## Gprc5b (G-protein coupled receptor family C group 5 member B), Mus musculus

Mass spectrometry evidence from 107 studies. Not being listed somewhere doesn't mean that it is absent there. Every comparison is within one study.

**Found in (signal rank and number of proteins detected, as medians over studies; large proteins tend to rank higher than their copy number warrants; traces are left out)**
* sperm; rank 1100 of 3800 (2 studies, 760 to 1300)
* olfactory bulb; rank 1300 of 5200 (2 studies, 1200 to 1500)
* dentate gyrus; rank 1300 of 4700 (1 study)
* cerebellum; rank 1500 of 5500 (9 studies, middle half 1200 to 1700)
* spinal cord; rank 1600 of 5300 (2 studies, 1100 to 2000)
* hypothalamus; rank 1800 of 6200 (6 studies, 1600 to 2100)
* frontal cortex; rank 1700 of 5400 (2 studies, 1500 to 2000)
* corpus callosum; rank 2100 of 5100 (2 studies, 1900 to 2300)
* lens fiber cells; rank 1400 of 2300 (1 study)
* striatum; rank 2500 of 6100 (6 studies, 560 to 5300)
* brain; rank 2500 of 5800 (20 studies, middle half 2000 to 3100)
* thalamus; rank 3200 of 8800 (1 study)
* Purkinje cells; rank 1800 of 2600 (1 study)
* cortex; rank 2400 of 4200 (3 studies, 670 to 3200)
* astrocytes; rank 3000 of 6200 (1 study)
* hippocampus; rank 2800 of 5100 (24 studies, middle half 2200 to 3400)
* kidney; rank 4700 of 11000 (1 study)
* glomeruli; rank 4600 of 9700 (1 study)
* cerebral cortex; rank 3800 of 6600 (9 studies, middle half 2300 to 4000)
* sciatic nerve; rank 4000 of 7000 (3 studies, 3200 to 4100)
* testis; rank 4600 of 8400 (1 study)
* brain endothelial cells; rank 3800 of 5500 (1 study)
* forebrain; rank 4500 of 7600 (1 study)
* dorsal root ganglion; rank 4800 of 7900 (3 studies, 3700 to 5100)
* spinal cord stem cell cultures; rank 4700 of 7700 (1 study)
* hippocampal graft (Homo sapiens with Mus musculus); rank 4800 of 7600 (1 study)
* subcutaneous adipose tissue; rank 5800 of 8700 (1 study)
* hepatoma cells; rank 5800 of 8600 (1 study)

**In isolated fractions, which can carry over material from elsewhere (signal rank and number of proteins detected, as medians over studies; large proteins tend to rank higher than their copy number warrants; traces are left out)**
* dermal microvascular endothelial cells, extracellular vesicles; rank 850 of 3300 (1 study)
* lung, extracellular vesicles; rank 940 of 3600 (1 study)
* brain endothelial cells, extracellular vesicles; rank 1200 of 4900 (1 study)
* hippocampus, synaptosomes; rank 1600 of 8100 (1 study)
* cerebral cortex, synaptosomes; rank 1700 of 8100 (1 study)
* striatum, synaptosomes; rank 2000 of 7800 (1 study)

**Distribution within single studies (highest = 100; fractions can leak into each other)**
* brain 100, kidney 28, liver 19
* brain 100, liver 24, kidney 19
* dorsal spinal cord 100, sciatic nerve 27, dorsal root ganglion 14

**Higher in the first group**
* low-quality vs standard-quality feeder layer, medium at 16 h, in conditioned medium of lethally irradiated mouse 3T3-J2 fibroblast feeder cells: 4.7× (n=3)
* 5 uM corticosterone (24 h) vs medium control, in mouse brain endothelial bEnd.3 cells: 1.5× (n=5)
* Compound 27 Elovl1 inhibitor (7 days) vs vehicle, in membrane fraction of bone marrow cells from INR leukemic mice co-cultured with bone marrow endothelial cells: 2.6× (n=3)
* Fa2h knockout vs wild type, at 13 months of age, in myelin purified from brains of mice: 1.5× (n=3)
* 4 weeks vs 1 week of age, in brain of C57BL/6J mice: 6.4× (n=9)
* ERK inhibitor (24 h) vs DMSO, in primary myoblasts isolated from mouse gastrocnemius muscle and expanded in culture: 3× (n=3)
* cold (5 °C) vs thermoneutral (30 °C), 3 weeks, in subcutaneous white adipose tissue of male C57BL/6J mice: 1.5× (n=5)

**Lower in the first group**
* lysolecithin lesion at 7 dpi vs no injection, in corpus callosum of mice: 2× (n=4)
* valinomycin with oleic acid vs valinomycin alone, in mouse NIH-3T3 fibroblasts: quantified only in Valinomycin (n=3)

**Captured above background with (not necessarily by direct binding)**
* astrocyte TurboID endfoot pull-down vs tdTomato control pull-down, both PBS-injected, in streptavidin pull-downs of biotinylated proteins from isolated cortical blood vessels of adult mice with astrocyte-specific AAV expression: quantified only in TurboID PBS (n=3)

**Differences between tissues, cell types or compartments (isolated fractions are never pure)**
* cerebellum vs frontal cortex, in Mus musculus: 1.6× higher (n=8)
* dorsal spinal cord vs dorsal root ganglia, in Mus musculus: 7.1× higher (n=6)
* kidney vs brain, in Mus musculus: 3.6× lower (n=2)
* kidney vs brain, in Mus musculus: 5.3× lower (n=2)
* liver vs brain, in Mus musculus: 5.3× lower (n=2)
* liver vs brain, in Mus musculus: 4.2× lower (n=2)

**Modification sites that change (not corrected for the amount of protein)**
* S355 phosphorylation (Q923Z0): chronic insulin vs untreated, both insulin-stimulated, in mouse 3T3-L1 adipocytes differentiated in culture: 1.6× higher (n=4)
* S355 phosphorylation (Q923Z0): dexamethasone vs untreated, both insulin-stimulated, in mouse 3T3-L1 adipocytes differentiated in culture: 2.2× lower (n=4)
* S355 phosphorylation (Q923Z0): dexamethasone vs untreated, both unstimulated, in mouse 3T3-L1 adipocytes differentiated in culture: 3.3× lower (n=4)
* S355 phosphorylation (Q923Z0): 72 h of epiblast-like cell induction vs untreated, in mouse embryonic stem cells (E14TG2a) differentiated towards epiblast-like cells: 2.6× lower (n=4)
* S355 phosphorylation (Q923Z0): compound 258 (30 min) vs vehicle (30 min), in muscle bundles of mice: 2.1× lower (n=5)
* S369 phosphorylation (Q923Z0): dexamethasone vs untreated, both insulin-stimulated, in mouse 3T3-L1 adipocytes differentiated in culture: 2.8× lower (n=4)
* S369 phosphorylation (Q923Z0): dexamethasone vs untreated, both unstimulated, in mouse 3T3-L1 adipocytes differentiated in culture: 2.8× lower (n=4)
* S369 phosphorylation (Q923Z0): 32 °C vs 37 °C, both in 350 mOsm/l medium, in quiescent primary lung fibroblasts from mice, grown to confluence in culture: 1.4× lower (n=2)
* Y383 phosphotyrosine (Q923Z0): Fgfr2 lacking exon 18 vs full-length Fgfr2, in mouse NMuMG mammary epithelial cells stably expressing the indicated construct: 1.8× higher (n=3)